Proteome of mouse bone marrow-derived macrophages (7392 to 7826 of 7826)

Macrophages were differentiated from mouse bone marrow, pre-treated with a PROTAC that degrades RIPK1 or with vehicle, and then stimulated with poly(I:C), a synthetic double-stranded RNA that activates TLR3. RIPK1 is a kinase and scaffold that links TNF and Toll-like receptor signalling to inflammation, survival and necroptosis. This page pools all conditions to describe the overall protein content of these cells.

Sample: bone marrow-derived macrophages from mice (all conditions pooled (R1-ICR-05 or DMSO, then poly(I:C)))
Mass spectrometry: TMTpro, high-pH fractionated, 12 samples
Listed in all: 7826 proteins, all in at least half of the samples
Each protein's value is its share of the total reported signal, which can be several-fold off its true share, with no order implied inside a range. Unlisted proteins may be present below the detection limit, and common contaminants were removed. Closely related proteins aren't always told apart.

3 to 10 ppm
Abca17 (ATP-binding cassette sub-family A member 17); Abca2 (ATP-binding cassette sub-family A member 2); Abtb1 (Ankyrin repeat and BTB/POZ domain-containing protein 1); Acacb (Acetyl-CoA carboxylase 2); Adipor1 (Adiponectin receptor protein 1); Aldh1a3 (Retinaldehyde dehydrogenase 3); Aldh5a1 (Succinate-semialdehyde dehydrogenase, mitochondrial); Alkbh2 (DNA oxidative demethylase ALKBH2); Alkbh4 (Alpha-ketoglutarate-dependent dioxygenase alkB homolog 4); Ammecr1 (Nuclear protein AMMECR1); Ankrd13d (Ankyrin repeat domain-containing protein 13D); Ankrd26 (Ankyrin repeat domain-containing protein 26); Ap1s3 (AP-1 complex subunit sigma-3); Ap3b2 (AP-3 complex subunit beta-2); Ap3s2 (AP-3 complex subunit sigma-2); Aqp1 (Aquaporin-1); Arhgap35 (Rho GTPase-activating protein 35); Arhgap39 (Rho GTPase-activating protein 39); Asap2 (Arf-GAP with SH3 domain, ANK repeat and PH domain-containing protein 2); Aste1 (Single-strand DNA endonuclease ASTE1); Atg13 (Autophagy-related protein 13); Atp8b2 (Phospholipid-transporting ATPase ID); Atrnl1 (Attractin-like protein 1); B4galt5 (Beta-1,4-galactosyltransferase 5); Bbln (Bublin coiled-coil protein); Bcar1 (Breast cancer anti-estrogen resistance protein 1); Bmp1 (Bone morphogenetic protein 1); Brpf3 (Bromodomain and PHD finger-containing protein 3); Brwd3 (Bromodomain and WD repeat-containing protein 3).
Cadm1 (Cell adhesion molecule 1); Calhm2 (Calcium homeostasis modulator protein 2); Casp12 (Caspase-12); Ccdc117 (Coiled-coil domain-containing protein 117); Ccdc77 (Coiled-coil domain-containing protein 77); Cchcr1 (Coiled-coil alpha-helical rod protein 1); Ccnd3 (G1/S-specific cyclin-D3); Ccne1 (G1/S-specific cyclin-E1); Cd1d1 (Antigen-presenting glycoprotein CD1d1); Cdc25b (M-phase inducer phosphatase 2); Cdh5 (Cadherin-5); Cdk5rap1 (Mitochondrial tRNA methylthiotransferase CDK5RAP1); Cebpe (CCAAT/enhancer-binding protein epsilon); Cenatac (Centrosomal AT-AC splicing factor); Cenpb (Major centromere autoantigen B); Cenpn (Centromere protein N); Chd7 (Chromodomain-helicase-DNA-binding protein 7); Cinp (Cyclin-dependent kinase 2-interacting protein); Clec6a (C-type lectin domain family 6 member A); Clic5 (Chloride intracellular channel protein 5); Clk1 (Dual specificity protein kinase CLK1); Cmtm4 (CKLF-like MARVEL transmembrane domain-containing protein 4); Cmtr2 (Cap-specific mRNA (nucleoside-2'-O-)-methyltransferase 2); Cnksr3 (Connector enhancer of kinase suppressor of ras 3); Cry1 (Cryptochrome-1); Ctdspl (CTD small phosphatase-like protein); Cth (Cystathionine gamma-lyase); Cyp39a1 (24-hydroxycholesterol 7-alpha-hydroxylase); Daam2 (Disheveled-associated activator of morphogenesis 2).
Dennd2d (DENN domain-containing protein 2D); Depdc7 (DEP domain-containing protein 7); Dkk3 (Dickkopf-related protein 3); Dlg4 (Disks large homolog 4); Dpp4 (Dipeptidyl peptidase 4); Dscam (Cell adhesion molecule DSCAM); Dtnb (Dystrobrevin beta); Dvl3 (Segment polarity protein dishevelled homolog DVL-3); Dync2i2 (Cytoplasmic dynein 2 intermediate chain 2); Eapp (E2F-associated phosphoprotein); Eef2k (Eukaryotic elongation factor 2 kinase); Elac1 (Zinc phosphodiesterase ELAC protein 1); Emp2 (Epithelial membrane protein 2); Errfi1 (ERBB receptor feedback inhibitor 1); Ext1 (Exostosin-1); Fads3 (Fatty acid desaturase 3); Fam118a (Protein FAM118A); Fam241a (Uncharacterized protein FAM241A); Fancl (E3 ubiquitin-protein ligase FANCL); Fap (Prolyl endopeptidase FAP); Farp2 (FERM, ARHGEF and pleckstrin domain-containing protein 2); Fbxl14 (F-box/LRR-repeat protein 14); Fbxl19 (F-box/LRR-repeat protein 19); Fbxl3 (F-box/LRR-repeat protein 3); Fbxl6 (F-box/LRR-repeat protein 6); Fcrl1 (Fc receptor-like protein 1); Fignl1 (Fidgetin-like protein 1); Foxj2 (Forkhead box protein J2); Foxm1 (Forkhead box protein M1).
Gdf15 (Growth/differentiation factor 15); Gdf3 (Growth/differentiation factor 3); Gfap (Glial fibrillary acidic protein); Gpat3 (Glycerol-3-phosphate acyltransferase 3); Gpsm2 (G-protein-signaling modulator 2); Gramd1a (Protein Aster-A); Gstm4 (Glutathione S-transferase Mu 4); Gstm7 (Glutathione S-transferase Mu 7); Gtpbp6 (Putative GTP-binding protein 6); Gypc (Glycophorin-C); H2bc1 (Histone H2B type 1-A); Haus2 (HAUS augmin-like complex subunit 2); Hlcs (Biotin--protein ligase); Hook1 (Protein Hook homolog 1); Hyal2 (Hyaluronidase-2); Hycc2 (Hyccin 2); Ifitm2 (Interferon-induced transmembrane protein 2); Ift27 (Intraflagellar transport protein 27 homolog); Ift57 (Intraflagellar transport protein 57 homolog); Igf2 (Insulin-like growth factor 2); Igfbp4 (Insulin-like growth factor-binding protein 4); Il4r (Interleukin-4 receptor subunit alpha); Il6ra (Interleukin-6 receptor subunit alpha); Itgb2l (Integrin beta-2-like protein); Jade3 (Protein Jade-3); Josd2 (Josephin-2); Katnal2 (Katanin p60 ATPase-containing subunit A-like 2); Kbtbd11 (Kelch repeat and BTB domain-containing protein 11); Kcnj2 (Inward rectifier potassium channel 2).
Kdr (Vascular endothelial growth factor receptor 2); Kiaa0232 (Uncharacterized protein KIAA0232); Kiaa1328 (Protein hinderin); Kif2b (Kinesin-like protein KIF2B); Klhl20 (Kelch-like protein 20); Klhl24 (Kelch-like protein 24); Laptm4a (Lysosomal-associated transmembrane protein 4A); Lcmt2 (tRNA wybutosine-synthesizing protein 4); Lcor (Ligand-dependent corepressor); Lifr (Leukemia inhibitory factor receptor); Lmo4 (LIM domain transcription factor LMO4); Lmtk2 (Serine/threonine-protein kinase LMTK2); Ltbp2 (Latent-transforming growth factor beta-binding protein 2); Lum (Lumican); Lysmd4 (LysM and putative peptidoglycan-binding domain-containing protein 4); Maff (Transcription factor MafF); Map3k6 (Mitogen-activated protein kinase kinase kinase 6); Map3k8 (Mitogen-activated protein kinase kinase kinase 8); Mapkbp1 (Mitogen-activated protein kinase-binding protein 1); Mast2 (Microtubule-associated serine/threonine-protein kinase 2); Mast4 (Microtubule-associated serine/threonine-protein kinase 4); Mbip (MAP3K12-binding inhibitory protein 1); Mcf2l (Guanine nucleotide exchange factor DBS); Mnd1 (Meiotic nuclear division protein 1 homolog); Ms4a6c (Membrane-spanning 4-domains subfamily A member 6C); Mterf3 (Transcription termination factor 3, mitochondrial); Mtfmt (Methionyl-tRNA formyltransferase, mitochondrial); Mtmr11 (Myotubularin-related protein 11); Mtmr4 (Phosphatidylinositol-3,5-bisphosphate 3-phosphatase MTMR4).
Mxi1 (Max-interacting protein 1); Myh6 (Myosin-6); Nacc2 (Nucleus accumbens-associated protein 2); Napepld (N-acyl-phosphatidylethanolamine-hydrolyzing phospholipase D); Narf (Nuclear prelamin A recognition factor); Nefm (Neurofilament medium polypeptide); Nek4 (Serine/threonine-protein kinase Nek4); Nfia (Nuclear factor 1 A-type); Noc4l (Nucleolar complex protein 4 homolog); Nthl1 (Endonuclease III-like protein 1); Nudt7 (Peroxisomal coenzyme A diphosphatase NUDT7); Nxt2 (NTF2-related export protein 2); Olfml2b (Olfactomedin-like protein 2B); Opa3 (Optic atrophy 3 protein homolog); Ormdl3 (ORM1-like protein 3); Osmr (Oncostatin-M-specific receptor subunit beta); P2ry1 (P2Y purinoceptor 1); Papolb (Poly(A) polymerase beta); Pdcd7 (Programmed cell death protein 7); Pde3b (cGMP-inhibited 3',5'-cyclic phosphodiesterase 3B); Pde5a (cGMP-specific 3',5'-cyclic phosphodiesterase); Pecam1 (Platelet endothelial cell adhesion molecule); Peli1 (E3 ubiquitin-protein ligase pellino homolog 1); Pfkfb1 (6-phosphofructo-2-kinase/fructose-2,6-bisphosphatase 1); Pfn2 (Profilin-2); Phlda3 (Pleckstrin homology-like domain family A member 3); Pik3r3 (Phosphatidylinositol 3-kinase regulatory subunit gamma); Plekhf1 (Pleckstrin homology domain-containing family F member 1); Plin4 (Perilipin-4).
Ppcdc (Phosphopantothenoylcysteine decarboxylase); Ppp1r13b (Apoptosis-stimulating of p53 protein 1); Prkab2 (5'-AMP-activated protein kinase subunit beta-2); Prkce (Protein kinase C epsilon type); Prpf40b (Pre-mRNA-processing factor 40 homolog B); Ptprs (Receptor-type tyrosine-protein phosphatase S); Pycr1 (Pyrroline-5-carboxylate reductase 1, mitochondrial); Q8R092 (Protein C1orf43 homolog); Q99KU6 (Bombesin receptor-activated protein C6orf89 homolog); Q9CRW3 (UPF0538 protein C2orf76 homolog); Rab11a (Ras-related protein Rab-11A); Rab11fip3 (Rab11 family-interacting protein 3); Rab27b (Ras-related protein Rab-27B); Rab40c (Ras-related protein Rab-40C); Ranbp6 (Ran-binding protein 6); Rasgrp4 (RAS guanyl-releasing protein 4); Rest (RE1-silencing transcription factor); Rnf10 (E3 ubiquitin-protein ligase RNF10); Rnf115 (E3 ubiquitin-protein ligase RNF115); Rpain (RPA-interacting protein); Rpp21 (Ribonuclease P protein subunit p21); Rspry1 (RING finger and SPRY domain-containing protein 1); Rubcnl (Protein associated with UVRAG as autophagy enhancer); Rundc1 (RUN domain-containing protein 1); Ryr1 (Ryanodine receptor 1); S100a16 (Protein S100-A16); Scmh1 (Polycomb protein SCMH1); Sdr39u1 (Epimerase family protein SDR39U1); Sec22a (Vesicle-trafficking protein SEC22a).
Sec61a2 (Protein transport protein Sec61 subunit alpha isoform 2); Sema7a (Semaphorin-7A); Sgo1 (Shugoshin 1); Sirt6 (NAD-dependent protein deacylase sirtuin-6); Skt (Sickle tail protein); Sla (Src-like-adapter); Slc16a6 (Monocarboxylate transporter 7); Slc17a9 (Voltage-gated purine nucleotide uniporter SLC17A9); Slc25a23 (Mitochondrial adenyl nucleotide antiporter SLC25A23); Slc41a3 (Solute carrier family 41 member 3); Slc7a5 (Large neutral amino acids transporter small subunit 1); Slco2b1 (Solute carrier organic anion transporter family member 2B1); Slx4 (Structure-specific endonuclease subunit SLX4); Smurf1 (E3 ubiquitin-protein ligase SMURF1); Snap91 (Clathrin coat assembly protein AP180); Sp4 (Transcription factor Sp4); Spata2 (Spermatogenesis-associated protein 2); Srgap3 (SLIT-ROBO Rho GTPase-activating protein 3); Ss18 (Protein SSXT); Stxbp4 (Syntaxin-binding protein 4); Sufu (Suppressor of fused homolog); Sulf1 (Extracellular sulfatase Sulf-1); Tbc1d20 (TBC1 domain family member 20); Tfcp2 (Alpha-globin transcription factor CP2); Ticam1 (TIR domain-containing adapter molecule 1); Tirap (Toll/interleukin-1 receptor domain-containing adapter protein); Tm2d3 (TM2 domain-containing protein 3); Tmem128 (Transmembrane protein 128); Tmem154 (Transmembrane protein 154).
Tnik (Traf2 and NCK-interacting protein kinase); Trmo (tRNA (adenine(37)-N6)-methyltransferase); Tspan13 (Tetraspanin-13); Txndc16 (Thioredoxin domain-containing protein 16); Ubald1 (UBA-like domain-containing protein 1); Ube2d1 (Ubiquitin-conjugating enzyme E2 D1); Ube2r2 (Ubiquitin-conjugating enzyme E2 R2); Usp46 (Ubiquitin carboxyl-terminal hydrolase 46); Uvssa (UV-stimulated scaffold protein A); Vmac (Vimentin-type intermediate filament-associated coiled-coil protein); Wdr35 (WD repeat-containing protein 35); Wdr89 (WD repeat-containing protein 89); Xrcc6 (X-ray repair cross-complementing protein 6); Yaf2 (YY1-associated factor 2); Yod1 (Ubiquitin thioesterase OTU1); Zbed4 (Zinc finger BED domain-containing protein 4); Zc3h12c (Probable ribonuclease ZC3H12C); Zer1 (Protein zer-1 homolog); Zfp28 (Zinc finger protein 28); Zfp69 (Zinc finger protein 69); Zfp809 (Zinc finger protein 809); Zmiz2 (Zinc finger MIZ domain-containing protein 2); Znf354c (Zinc finger protein 354C); Znf524 (Zinc finger protein 524); Znf629 (Zinc finger protein 629); Zzz3 (ZZ-type zinc finger-containing protein 3).

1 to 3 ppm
Acaa1b (3-ketoacyl-CoA thiolase B, peroxisomal); Acot4 (Peroxisomal succinyl-coenzyme A thioesterase); Acvr1b (Activin receptor type-1B); Aebp2 (Zinc finger protein AEBP2); Agrn (Agrin); Aldh3b2 (Aldehyde dehydrogenase family 3 member B2); Aldob (Fructose-bisphosphate aldolase B); Ank2 (Ankyrin-2); Ap1m2 (AP-1 complex subunit mu-2); Arg2 (Arginase-2, mitochondrial); Arhgap23 (Rho GTPase-activating protein 23); Asb13 (Ankyrin repeat and SOCS box protein 13); Asxl2 (Putative Polycomb group protein ASXL2); Atp1a4 (Sodium/potassium-transporting ATPase subunit alpha-4); Atp9a (Probable phospholipid-transporting ATPase IIA); Bcl2 (Apoptosis regulator Bcl-2); Bend3 (BEN domain-containing protein 3); Camk2a (Calcium/calmodulin-dependent protein kinase type II subunit alpha); Camk2b (Calcium/calmodulin-dependent protein kinase type II subunit beta); Cd200r4 (Cell surface glycoprotein CD200 receptor 4); Cd300c2 (CMRF-35-like molecule 4); Cdc42ep1 (Cdc42 effector protein 1); Cdk16 (Cyclin-dependent kinase 16); Cep44 (Centrosomal protein of 44 kDa); Cep68 (Centrosomal protein of 68 kDa); Cfap298 (Cilia- and flagella-associated protein 298); Chd6 (Chromodomain-helicase-DNA-binding protein 6); Chil4 (Chitinase-like protein 4).
Coprs (Coordinator of PRMT5 and differentiation stimulator); Cops9 (COP9 signalosome complex subunit 9); Cpeb3 (Cytoplasmic polyadenylation element-binding protein 3); Dab2ip (Disabled homolog 2-interacting protein); Dagla (Diacylglycerol lipase-alpha); Dazap2 (DAZ-associated protein 2); Deaf1 (Deformed epidermal autoregulatory factor 1 homolog); Dennd2c (DENN domain-containing protein 2C); Dvl1 (Segment polarity protein dishevelled homolog DVL-1); Eeig1 (Early estrogen-induced gene 1 protein); Epc1 (Enhancer of polycomb homolog 1); Fam174a (Membrane protein FAM174A); Fam20a (Pseudokinase FAM20A); Flt4 (Vascular endothelial growth factor receptor 3); Fosb (Protein FosB); Fosl1 (Fos-related antigen 1); Fundc1 (FUN14 domain-containing protein 1); G6pd2 (Glucose-6-phosphate 1-dehydrogenase 2); Gatad1 (GATA zinc finger domain-containing protein 1); Gfpt2 (Glutamine--fructose-6-phosphate aminotransferase [isomerizing] 2); Gnaz (Guanine nucleotide-binding protein G(z) subunit alpha); Gpr84 (G-protein coupled receptor 84); Grap2 (GRB2-related adaptor protein 2); Homer1 (Homer protein homolog 1); Hps4 (BLOC-3 complex member HPS4); Ifrd1 (Interferon-related developmental regulator 1); Inpp5e (Phosphatidylinositol polyphosphate 5-phosphatase type IV); Iqce (IQ domain-containing protein E).
Jmjd7 (Bifunctional peptidase and (3S)-lysyl hydroxylase Jmjd7); Jmjd8 (JmjC domain-containing protein 8); Jup (Junction plakoglobin); Kcnab1 (Voltage-gated potassium channel subunit beta-1); Kdm7a (Lysine-specific demethylase 7A); Kif21a (Kinesin-like protein KIF21A); Kif9 (Kinesin-like protein KIF9); Klf16 (Krueppel-like factor 16); Kyat1 (Kynurenine--oxoglutarate transaminase 1); Lrp5 (Low-density lipoprotein receptor-related protein 5); Lto1 (Protein LTO1 homolog); Map1a (Microtubule-associated protein 1A); Mark1 (Serine/threonine-protein kinase MARK1); Mgat4b (Alpha-1,3-mannosyl-glycoprotein 4-beta-N-acetylglucosaminyltransferase B); Mknk2 (MAP kinase-interacting serine/threonine-protein kinase 2); Msl1 (Male-specific lethal 1 homolog); Myh7b (Myosin-7B); Myo7b (Unconventional myosin-VIIb); N4bp3 (NEDD4-binding protein 3); Naa11 (N-alpha-acetyltransferase 11); Nadsyn1 (Glutamine-dependent NAD(+) synthetase); Nfatc4 (Nuclear factor of activated T-cells, cytoplasmic 4); Nos1ap (Carboxyl-terminal PDZ ligand of neuronal nitric oxide synthase protein); Nxt1 (NTF2-related export protein 1); Olfml3 (Olfactomedin-like protein 3); Ormdl2 (ORM1-like protein 2); P01896 (H-2 class I histocompatibility antigen, alpha chain); Pacsin3 (Protein kinase C and casein kinase II substrate protein 3).
Paip2b (Polyadenylate-binding protein-interacting protein 2B); Pals1 (Protein PALS1); Patz1 (POZ (BTB) and AT hook-containing zinc finger 1); Pex2 (Peroxisome biogenesis factor 2); Plekha8 (Pleckstrin homology domain-containing family A member 8); Polrmt (DNA-directed RNA polymerase, mitochondrial); Ppip5k1 (Inositol hexakisphosphate and diphosphoinositol-pentakisphosphate kinase 1); Ppp3cc (Serine/threonine-protein phosphatase 2B catalytic subunit gamma isoform); Prickle3 (Prickle planar cell polarity protein 3); Prkag2 (5'-AMP-activated protein kinase subunit gamma-2); Q9CWB7 (Glutaredoxin-like protein C5orf63 homolog); Rab9b (Ras-related protein Rab-9B); Rbm12b1 (RNA-binding protein 12B-A); Relb (Transcription factor RelB); Rftn2 (Raftlin-2); Rfx2 (DNA-binding protein RFX2); Rilp (Rab-interacting lysosomal protein); Rnf157 (E3 ubiquitin ligase Rnf157); Rpgr (X-linked retinitis pigmentosa GTPase regulator); Rpl32-ps (Putative large ribosomal subunit protein eL32'); Rps6ka2 (Ribosomal protein S6 kinase alpha-2); Rras2 (Ras-related protein R-Ras2); Runx3 (Runt-related transcription factor 3); Scap (Sterol regulatory element-binding protein cleavage-activating protein); Serf1 (Small EDRK-rich factor 1); Smad1 (Mothers against decapentaplegic homolog 1); Smad5 (Mothers against decapentaplegic homolog 5); Snapc2 (snRNA-activating protein complex subunit 2).
Sptb (Spectrin beta chain, erythrocytic); Stard10 (START domain-containing protein 10); Stk39 (STE20/SPS1-related proline-alanine-rich protein kinase); Synpo (Synaptopodin); Talpid3 (Protein TALPID3); Tars3 (Threonine--tRNA ligase 2, cytoplasmic); Tbrg1 (Transforming growth factor beta regulator 1); Tcea3 (Transcription elongation factor A protein 3); Tdg (G/T mismatch-specific thymine DNA glycosylase); Tent4a (Terminal nucleotidyltransferase 4A); Tfpt (TCF3 fusion partner homolog); Thap11 (THAP domain-containing protein 11); Ticam2 (TIR domain-containing adapter molecule 2); Tlr1 (Toll-like receptor 1); Tnfrsf14 (Tumor necrosis factor receptor superfamily member 14); Traf3ip2 (E3 ubiquitin ligase TRAF3IP2); Trim2 (Tripartite motif-containing protein 2); Tspyl4 (Testis-specific Y-encoded-like protein 4); Ttc3 (E3 ubiquitin-protein ligase TTC3); Tubal3 (Tubulin alpha chain-like 3); Ugt1a6 (UDP-glucuronosyltransferase 1A6); Utp14b (U3 small nucleolar RNA-associated protein 14 homolog B); Vill (Villin-like protein); Xirp2 (Xin actin-binding repeat-containing protein 2); Yap1 (Transcriptional coactivator YAP1); Zbtb33 (Transcriptional regulator Kaiso); Zc3h10 (Zinc finger CCCH domain-containing protein 10); Zfp184 (Zinc finger protein 184).
Zmat3 (Zinc finger matrin-type protein 3); Znf691 (Zinc finger protein 691); Znf768 (Zinc finger protein 768); Znhit1 (Zinc finger HIT domain-containing protein 1).

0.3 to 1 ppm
Acot6 (Acyl-coenzyme A thioesterase 6); Atp8b1 (Phospholipid-transporting ATPase IC); Camta2 (Calmodulin-binding transcription activator 2); Crmp1 (Dihydropyrimidinase-related protein 1); Dcun1d2 (DCN1-like protein 2); Eif5a2 (Eukaryotic translation initiation factor 5A-2); Ephb2 (Ephrin type-B receptor 2); Foxn3 (Forkhead box protein N3); Galnt13 (Polypeptide N-acetylgalactosaminyltransferase 13); Gtf2ird2 (General transcription factor II-I repeat domain-containing protein 2); Hivep2 (Transcription factor HIVEP2); Hspa1a (Heat shock 70 kDa protein 1A); Hspa1b (Heat shock 70 kDa protein 1B); Ice2 (Little elongation complex subunit 2); Krt19 (Keratin, type I cytoskeletal 19); Marchf1 (E3 ubiquitin-protein ligase MARCHF1); Myl3 (Myosin light chain 3); Mynn (Myoneurin); Rab3b (Ras-related protein Rab-3B); Slc41a2 (Solute carrier family 41 member 2); Slc6a11 (Sodium- and chloride-dependent GABA transporter 3); Spta1 (Spectrin alpha chain, erythrocytic 1); Supt4h1b (Transcription elongation factor SPT4-B); Tmcc2 (Transmembrane and coiled-coil domains protein 2); Tns2 (Tensin-2); Uba1y (Ubiquitin-like modifier-activating enzyme 1 Y); Usp12 (Ubiquitin carboxyl-terminal hydrolase 12); Zfp90 (Zinc finger protein 90).
Znf394 (Zinc finger protein 394); Znf628 (Zinc finger protein 628).

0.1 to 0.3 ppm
Hivep1 (Zinc finger protein 40); Tagap1 (T-cell activation GTPase-activating protein 1); Znf235 (Zinc finger protein 235).